tex264a (Testis-expressed 264, ER-phagy receptor a), Danio rerio [Q6P018]

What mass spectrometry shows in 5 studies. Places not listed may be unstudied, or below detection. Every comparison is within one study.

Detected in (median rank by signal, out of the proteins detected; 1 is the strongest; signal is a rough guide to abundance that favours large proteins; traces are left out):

* PAC2 cells [#1800 of 6400 (1 study)]
* embryo [#2800 of 5700 (2 studies, 2000 to 3500)]
* liver [#3400 of 5200 (1 study)]
* ventricle [#3500 of 5000 (1 study)]